XP_005669590.1 inosine-5-monophosphate dehydrogenase 2 isoform X1 in Sus scrofa

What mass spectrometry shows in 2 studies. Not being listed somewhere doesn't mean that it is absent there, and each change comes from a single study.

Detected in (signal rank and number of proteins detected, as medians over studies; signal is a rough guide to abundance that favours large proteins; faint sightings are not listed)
- skeletal muscle	#770 of 1800 (2 studies, 690 to 860)
- skeletal muscle (upper arm)	#820 of 1600 (1 study)
- biceps femoris muscle	#620 of 910 (1 study)
- triceps brachii muscle	#640 of 950 (1 study)
- skeletal muscle (thigh)	#880 of 1700 (1 study)
- heart	#930 of 1700 (1 study)